Mitochondrial fission regulator 1-like (mtfr1l), Danio rerio

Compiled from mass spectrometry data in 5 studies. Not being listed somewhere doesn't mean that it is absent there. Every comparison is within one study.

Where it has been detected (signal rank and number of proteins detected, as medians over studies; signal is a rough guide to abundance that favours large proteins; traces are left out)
• brain — rank 200 of 800 (1 study)
• retina — rank 370 of 1300 (1 study)
• embryo — rank 1700 of 7700 (1 study)
• ventricle — rank 1700 of 5000 (1 study)
• atrium — rank 2300 of 5300 (1 study)
• liver — rank 2900 of 5200 (1 study)